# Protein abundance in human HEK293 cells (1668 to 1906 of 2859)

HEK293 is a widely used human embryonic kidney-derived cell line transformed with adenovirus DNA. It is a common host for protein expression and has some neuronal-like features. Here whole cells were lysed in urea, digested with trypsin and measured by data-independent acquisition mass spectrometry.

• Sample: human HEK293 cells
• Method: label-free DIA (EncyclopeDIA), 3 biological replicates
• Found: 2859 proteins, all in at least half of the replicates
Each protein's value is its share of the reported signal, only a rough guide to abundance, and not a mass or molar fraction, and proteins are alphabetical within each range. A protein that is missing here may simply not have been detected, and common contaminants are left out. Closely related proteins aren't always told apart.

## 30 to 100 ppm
gene name	accession	description
AAGAB	Q6PD74	Alpha- and gamma-adaptin-binding protein p34
AAMP	Q13685	Angio-associated migratory cell protein
AASDHPPT	Q9NRN7	L-aminoadipate-semialdehyde dehydrogenase-phosphopantetheinyl transferase
ABAT	P80404	4-aminobutyrate aminotransferase, mitochondrial
ABCF2	Q9UG63	ATP-binding cassette sub-family F member 2
ABI1	Q8IZP0	Abl interactor 1
ACOX1	Q15067	Peroxisomal acyl-coenzyme A oxidase 1
ACTR10	Q9NZ32	Actin-related protein 10
AFG3L2	Q9Y4W6	Mitochondrial inner membrane m-AAA protease component AFG3L2
ALDH1A2	O94788	Retinal dehydrogenase 2
ALDH3A1	P30838	Aldehyde dehydrogenase, dimeric NADP-preferring
ANKFY1	Q9P2R3	Rabankyrin-5
ARIH1	Q9Y4X5	E3 ubiquitin-protein ligase ARIH1
ARL1	P40616	ADP-ribosylation factor-like protein 1
ARL6IP5	O75915	PRA1 family protein 3
ARMT1	Q9H993	Damage-control phosphatase ARMT1
ATAD1	Q8NBU5	Outer mitochondrial transmembrane helix translocase
ATP6V0A1	Q93050	V-type proton ATPase 116 kDa subunit a 1
ATP6V1H	Q9UI12	V-type proton ATPase subunit H
BACC1	Q8IXM2	BPTF-associated chromatin complex component 1
BUD31	P41223	Protein BUD31 homolog
C11orf98	E9PRG8	Uncharacterized protein C11orf98
CARM1	Q86X55	Histone-arginine methyltransferase CARM1
CARS1	P49589	Cysteine--tRNA ligase, cytoplasmic
CBS	P35520	Cystathionine beta-synthase
CCAR1	Q8IX12	Cell division cycle and apoptosis regulator protein 1
CDC123	O75794	Translation initiation factor eIF2 assembly protein
CDC27	P30260	Cell division cycle protein 27 homolog
CDK4	P11802	Cyclin-dependent kinase 4
CDK5RAP3	Q96JB5	CDK5 regulatory subunit-associated protein 3
CELF1	Q92879	CUGBP Elav-like family member 1
CELF2	O95319	CUGBP Elav-like family member 2
CERS2	Q96G23	Ceramide synthase 2
CLCC1	Q96S66	Chloride channel CLIC-like protein 1
CLPB	Q9H078	Mitochondrial disaggregase
CLPTM1	O96005	Putative lipid scramblase CLPTM1
CNOT9	Q92600	CCR4-NOT transcription complex subunit 9
COIL	P38432	Coilin
CPOX	P36551	Oxygen-dependent coproporphyrinogen-III oxidase, mitochondrial
CPT2	P23786	Carnitine O-palmitoyltransferase 2, mitochondrial
CTSB	P07858	Cathepsin B
CWF19L1	Q69YN2	CWF19-like protein 1
CYB5A	P00167	Cytochrome b5
CYRIB	Q9NUQ9	CYFIP-related Rac1 interactor B
DCAF7	P61962	DDB1- and CUL4-associated factor 7
DCTN4	Q9UJW0	Dynactin subunit 4
DDB2	Q92466	DNA damage-binding protein 2
DDI2	Q5TDH0	Protein DDI1 homolog 2
DDX54	Q8TDD1	ATP-dependent RNA helicase DDX54
DFFA	O00273	DNA fragmentation factor subunit alpha
DHCR7	Q9UBM7	7-dehydrocholesterol reductase
DHX38	Q92620	Pre-mRNA-splicing factor ATP-dependent RNA helicase PRP16
DNAAF5	Q86Y56	Dynein axonemal assembly factor 5
DNAJC10	Q8IXB1	DnaJ homolog subfamily C member 10
DNAJC2	Q99543	DnaJ homolog subfamily C member 2
DNAJC21	Q5F1R6	DnaJ homolog subfamily C member 21
DNPEP	Q9ULA0	Aspartyl aminopeptidase
DPY30	Q9C005	Protein dpy-30 homolog
DPYSL3	Q14195	Dihydropyrimidinase-related protein 3
DRAP1	Q14919	Dr1-associated corepressor
DRG2	P55039	Developmentally-regulated GTP-binding protein 2
DYNLRB1	Q9NP97	Dynein light chain roadblock-type 1
ECI2	O75521	Enoyl-CoA delta isomerase 2
EDC3	Q96F86	Enhancer of mRNA-decapping protein 3
EIF2B3	Q9NR50	Translation initiation factor eIF2B subunit gamma
EXOSC1	Q9Y3B2	Exosome complex component CSL4
EXOSC5	Q9NQT4	Exosome complex component RRP46
FAF1	Q9UNN5	FAS-associated factor 1
FAM3C	Q92520	Protein FAM3C
FBXO22	Q8NEZ5	F-box only protein 22
FERMT2	Q96AC1	Fermitin family homolog 2
FYCO1	Q9BQS8	FYVE and coiled-coil domain-containing protein 1
GFUS	Q13630	GDP-L-fucose synthase
GMFB	P60983	Glia maturation factor beta
GMPR2	Q9P2T1	GMP reductase 2
GNA13	Q14344	Guanine nucleotide-binding protein subunit alpha-13
GNAI1	P63096	Guanine nucleotide-binding protein G(i) subunit alpha-1
GOLGB1	Q14789	Golgin subfamily B member 1
GPD1L	Q8N335	Glycerol-3-phosphate dehydrogenase 1-like protein
GTF3C3	Q9Y5Q9	General transcription factor 3C polypeptide 3
H1-0	P07305	Histone H1.0
H1-5	P16401	Histone H1.5
HBS1L	Q9Y450	HBS1-like protein
HEBP1	Q9NRV9	Heme-binding protein 1
HECTD1	Q9ULT8	E3 ubiquitin-protein ligase HECTD1
HGH1	Q9BTY7	Protein HGH1 homolog
HLA-H	P01893	Putative HLA class I histocompatibility antigen, alpha chain H
IAH1	Q2TAA2	Isoamyl acetate-hydrolyzing esterase 1 homolog
IDH3G	P51553	Isocitrate dehydrogenase [NAD] subunit gamma, mitochondrial
IMP3	Q9NV31	U3 small nucleolar ribonucleoprotein protein IMP3
INF2	Q27J81	Inverted formin-2
ITGA2	P17301	Integrin alpha-2
JMJD6	Q6NYC1	Bifunctional arginine demethylase and lysyl-hydroxylase JMJD6
KIF4A	O95239	Chromosome-associated kinesin KIF4A
L2HGDH	Q9H9P8	L-2-hydroxyglutarate dehydrogenase, mitochondrial
LAMC1	P11047	Laminin subunit gamma-1
LAMTOR1	Q6IAA8	Ragulator complex protein LAMTOR1
LLGL2	Q6P1M3	LLGL scribble cell polarity complex component 2
LRPAP1	P30533	Alpha-2-macroglobulin receptor-associated protein
LSM12	Q3MHD2	Protein LSM12
LSM14A	Q8ND56	Protein LSM14 homolog A
LSS	P48449	Lanosterol synthase
MAP7	Q14244	Ensconsin
MAPRE2	Q15555	Microtubule-associated protein RP/EB family member 2
MAVS	Q7Z434	Mitochondrial antiviral-signaling protein
METAP1	P53582	Methionine aminopeptidase 1
MMAB	Q96EY8	Corrinoid adenosyltransferase MMAB
MOB1B	Q7L9L4	MOB kinase activator 1B
MPG	P29372	DNA-3-methyladenine glycosylase
MRPL13	Q9BYD1	Large ribosomal subunit protein uL13m
MRPL19	P49406	Large ribosomal subunit protein bL19m
MRPL23	Q16540	Large ribosomal subunit protein uL23m
MRPL39	Q9NYK5	Large ribosomal subunit protein mL39
MRPL43	Q8N983	Large ribosomal subunit protein mL43
MRPL44	Q9H9J2	Large ribosomal subunit protein mL44
MRPL53	Q96EL3	Large ribosomal subunit protein mL53
MRPS22	P82650	Small ribosomal subunit protein mS22
MRPS27	Q92552	Small ribosomal subunit protein mS27
MRPS31	Q92665	Small ribosomal subunit protein mS31
MRPS7	Q9Y2R9	Small ribosomal subunit protein uS7m
MYOF	Q9NZM1	Myoferlin
NAE1	Q13564	NEDD8-activating enzyme E1 regulatory subunit
NCLN	Q969V3	BOS complex subunit NCLN
NDUFA12	Q9UI09	NADH dehydrogenase [ubiquinone] 1 alpha subcomplex subunit 12
NDUFS7	O75251	NADH dehydrogenase [ubiquinone] iron-sulfur protein 7, mitochondrial
NELFE	P18615	Negative elongation factor E
NIBAN2	Q96TA1	Protein Niban 2
NIFK	Q9BYG3	MKI67 FHA domain-interacting nucleolar phosphoprotein
NIP7	Q9Y221	60S ribosome subunit biogenesis protein NIP7 homolog
NIPSNAP1	Q9BPW8	Protein NipSnap homolog 1
NOSIP	Q9Y314	Nitric oxide synthase-interacting protein
NUCB1	Q02818	Nucleobindin-1
NUDT1	P36639	Oxidized purine nucleoside triphosphate hydrolase
NUP188	Q5SRE5	Nucleoporin NUP188
NUP85	Q9BW27	Nuclear pore complex protein Nup85
NXN	Q6DKJ4	Nucleoredoxin
OCIAD2	Q56VL3	OCIA domain-containing protein 2
OGA	O60502	Protein O-GlcNAcase
OGFOD1	Q8N543	Prolyl 3-hydroxylase OGFOD1
OGFR	Q9NZT2	Opioid growth factor receptor
OGT	O15294	UDP-N-acetylglucosamine--peptide N-acetylglucosaminyltransferase 110 kDa subunit
OSBPL8	Q9BZF1	Oxysterol-binding protein-related protein 8
P4HA2	O15460	Prolyl 4-hydroxylase subunit alpha-2
PACSIN3	Q9UKS6	Protein kinase C and casein kinase substrate in neurons protein 3
PAK2	Q13177	Serine/threonine-protein kinase PAK 2
PAWR	Q96IZ0	PRKC apoptosis WT1 regulator protein
PCK2	Q16822	Phosphoenolpyruvate carboxykinase [GTP], mitochondrial
PDCD4	Q53EL6	Programmed cell death protein 4
PEF1	Q9UBV8	Peflin
PGP	A6NDG6	Glycerol-3-phosphate phosphatase
PHF5A	Q7RTV0	PHD finger-like domain-containing protein 5A
PHF6	Q8IWS0	PHD finger protein 6
PICALM	Q13492	Phosphatidylinositol-binding clathrin assembly protein
PLAA	Q9Y263	Phospholipase A-2-activating protein
PLOD2	O00469	Procollagen-lysine,2-oxoglutarate 5-dioxygenase 2
PLS1	Q14651	Plastin-1
POLR1A	O95602	DNA-directed RNA polymerase I subunit RPA1
POLR1G	O15446	DNA-directed RNA polymerase I subunit RPA34
POLR2E	P19388	DNA-directed RNA polymerases I, II, and III subunit RPABC1
POLR2L	P62875	DNA-directed RNA polymerases I, II, and III subunit RPABC5
PPP6C	O00743	Serine/threonine-protein phosphatase 6 catalytic subunit
PRCP	P42785	Lysosomal Pro-X carboxypeptidase
PRIM2	P49643	DNA primase large subunit
PRKRA	O75569	Interferon-inducible double-stranded RNA-dependent protein kinase activator A
PRP4K	Q13523	Serine/threonine-protein kinase PRP4 homolog
PRXL2A	Q9BRX8	Peroxiredoxin-like 2A
PSMD10	O75832	26S proteasome non-ATPase regulatory subunit 10
PSMG3	Q9BT73	Proteasome assembly chaperone 3
RAB1B	Q9H0U4	Ras-related protein Rab-1B
RAB3A	P20336	Ras-related protein Rab-3A
RAB3GAP1	Q15042	Rab3 GTPase-activating protein catalytic subunit
RAB8A	P61006	Ras-related protein Rab-8A
RABGGTB	P53611	Geranylgeranyl transferase type-2 subunit beta
RAE1	P78406	mRNA export factor RAE1
RALA	P11233	Ras-related protein Ral-A
RBM15	Q96T37	RNA-binding protein 15
RBM22	Q9NW64	Pre-mRNA-splicing factor RBM22
RBM26	Q5T8P6	RNA-binding protein 26
RFC3	P40938	Replication factor C subunit 3
RHOT2	Q8IXI1	Mitochondrial Rho GTPase 2
RIF1	Q5UIP0	Telomere-associated protein RIF1
RMDN3	Q96TC7	Regulator of microtubule dynamics protein 3
RNASET2	O00584	Ribonuclease T2
RNF2	Q99496	E3 ubiquitin-protein ligase RING2
RPRD1B	Q9NQG5	Regulation of nuclear pre-mRNA domain-containing protein 1B
SAMHD1	Q9Y3Z3	Deoxynucleoside triphosphate triphosphohydrolase SAMHD1
SART1	O43290	U4/U6.U5 tri-snRNP-associated protein 1
SCYL1	Q96KG9	N-terminal kinase-like protein
SEC24A	O95486	Protein transport protein Sec24A
SEC24B	O95487	Protein transport protein Sec24B
SEC61A1	P61619	Protein transport protein Sec61 subunit alpha isoform 1
SF3B4	Q15427	Splicing factor 3B subunit 4
SF3B5	Q9BWJ5	Splicing factor 3B subunit 5
SGPL1	O95470	Sphingosine-1-phosphate lyase 1
SHTN1	A0MZ66	Shootin-1
SMARCE1	Q969G3	SWI/SNF-related matrix-associated actin-dependent regulator of chromatin subfamily E member 1
SMNDC1	O75940	Survival of motor neuron-related-splicing factor 30
SNAP23	O00161	Synaptosomal-associated protein 23
SNAP29	O95721	Synaptosomal-associated protein 29
SNW1	Q13573	SNW domain-containing protein 1
SNX9	Q9Y5X1	Sorting nexin-9
SPINT2	O43291	Kunitz-type protease inhibitor 2
SPTBN2	O15020	Spectrin beta chain, non-erythrocytic 2
SPTLC2	O15270	Serine palmitoyltransferase 2
SSU72	Q9NP77	RNA polymerase II subunit A C-terminal domain phosphatase SSU72
STAG2	Q8N3U4	Cohesin subunit SA-2
STX12	Q86Y82	Syntaxin-12
STXBP3	O00186	Syntaxin-binding protein 3
SUMO2	P61956	Small ubiquitin-related modifier 2
TBC1D15	Q8TC07	TBC1 domain family member 15
TBL2	Q9Y4P3	Transducin beta-like protein 2
TERF2IP	Q9NYB0	Telomeric repeat-binding factor 2-interacting protein 1
TEX10	Q9NXF1	Testis-expressed protein 10
TIAL1	Q01085	Nucleolysin TIAR
TIMM8A	O60220	Mitochondrial import inner membrane translocase subunit Tim8 A
TJP2	Q9UDY2	Tight junction protein 2
TMED10	P49755	Transmembrane emp24 domain-containing protein 10
TMEM263	Q8WUH6	Transmembrane protein 263
TOR1A	O14656	Torsin-1A
TRIM33	Q9UPN9	E3 ubiquitin-protein ligase TRIM33
TRMT10C	Q7L0Y3	tRNA methyltransferase 10 homolog C
TXLNA	P40222	Alpha-taxilin
TXLNG	Q9NUQ3	Gamma-taxilin
UBA3	Q8TBC4	NEDD8-activating enzyme E1 catalytic subunit
UBE2L5	A0A1B0GUS4	Ubiquitin-conjugating enzyme E2 L5
UBE2V2	Q15819	Ubiquitin-conjugating enzyme E2 variant 2
UBL4A	P11441	Ubiquitin-like protein 4A
UBXN1	Q04323	UBX domain-containing protein 1
UROD	P06132	Uroporphyrinogen decarboxylase
USP10	Q14694	Ubiquitin carboxyl-terminal hydrolase 10
USP11	P51784	Ubiquitin carboxyl-terminal hydrolase 11
VAMP8	Q9BV40	Vesicle-associated membrane protein 8
VPS45	Q9NRW7	Vacuolar protein sorting-associated protein 45
VTA1	Q9NP79	Vacuolar protein sorting-associated protein VTA1 homolog
WDR43	Q15061	WD repeat-containing protein 43
XAB2	Q9HCS7	Pre-mRNA-splicing factor SYF1
YES1	P07947	Tyrosine-protein kinase Yes
ZNF207	O43670	BUB3-interacting and GLEBS motif-containing protein ZNF207
ZRANB2	O95218	Zinc finger Ran-binding domain-containing protein 2